Tctp – Translationally-controlled tumor protein homolog, Anopheles gambiae

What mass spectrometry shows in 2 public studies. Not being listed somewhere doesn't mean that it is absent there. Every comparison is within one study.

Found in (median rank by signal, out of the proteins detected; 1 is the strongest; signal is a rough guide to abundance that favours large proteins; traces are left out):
salivary gland (Anopheles gambiae with Plasmodium berghei) | #290 of 3000 (1 study)
salivary gland | #380 of 2600 (1 study)
Ag55 cells (Anopheles gambiae with Autographa californica multiple nucleopolyhedrovirus) | #330 of 1300 (1 study)